**NDRG1 (N-myc downstream regulated 1), Macaca mulatta**

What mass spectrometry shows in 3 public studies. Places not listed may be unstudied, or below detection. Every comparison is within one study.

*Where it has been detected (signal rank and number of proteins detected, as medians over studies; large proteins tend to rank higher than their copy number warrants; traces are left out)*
* stomach — no. 710 of 6600 (1 study)
* hypothalamus — no. 940 of 6100 (1 study)
* lung — no. 970 of 6200 (1 study)
* dorsolateral prefrontal cortex — no. 440 of 1100 (1 study)
* thyroid gland — no. 950 of 5000 (1 study)
* kidney — no. 1200 of 5900 (1 study)
* skin of back — no. 1200 of 5300 (1 study)
* hippocampus — no. 1300 of 5800 (1 study)
* primary visual cortex — no. 610 of 1200 (1 study)
* femoral vein — no. 1000 of 3300 (1 study)
* uterus — no. 1300 of 4800 (1 study)
* fallopian tube — no. 1500 of 6400 (1 study)
* duodenum — no. 1500 of 5900 (1 study)
* ovary — no. 1300 of 4400 (1 study)
* carotid artery — no. 1400 of 4500 (1 study)
* entorhinal cortex — no. 790 of 1300 (1 study)
* supramarginal gyrus — no. 1800 of 6200 (1 study)
* spleen — no. 1900 of 6400 (1 study)
* pancreas — no. 1700 of 5300 (1 study)
* superior temporal gyrus — no. 1900 of 6000 (1 study)
* frontal pole — no. 1900 of 6000 (1 study)
* thymus — no. 2100 of 6800 (1 study)
* ileocecum — no. 2000 of 5300 (1 study)
* facial skin — no. 1700 of 3400 (1 study)
* femoral artery — no. 1900 of 3500 (1 study)
* liver — no. 2500 of 4900 (1 study)
* pituitary gland — no. 3100 of 7200 (1 study)
* aortic arch — no. 2600 of 4800 (1 study)
* adrenal gland — no. 3200 of 7100 (1 study)
* cecum — no. 3100 of 6500 (1 study)

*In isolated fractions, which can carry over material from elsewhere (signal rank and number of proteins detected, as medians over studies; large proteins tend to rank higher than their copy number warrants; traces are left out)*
* lens nucleus, water-insoluble fraction — no. 45 of 270 (1 study)

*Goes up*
* lens nucleus of female rhesus macaques | water-insoluble vs water-soluble fraction, young | 2.9x (n=4)